# Q8SDE6 PHIKZ016, Pseudomonas phage phiKZ

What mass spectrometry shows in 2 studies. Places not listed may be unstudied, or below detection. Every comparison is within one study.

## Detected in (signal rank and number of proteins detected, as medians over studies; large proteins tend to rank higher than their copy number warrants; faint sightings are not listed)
cultured cells (Pseudomonas aeruginosa with Pseudomonas phage phiKZ) | #510 of 3000 (2 studies, 150 to 880)

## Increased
phiKZ infection (5 min) vs uninfected, without Juk [Pseudomonas aeruginosa cells grown in culture]: 6.1× (n=3)

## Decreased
Juk-expressing vs Juk-lacking cells, both infected with phiKZ for 5 min [Pseudomonas aeruginosa cells grown in culture]: 3.6× (n=3)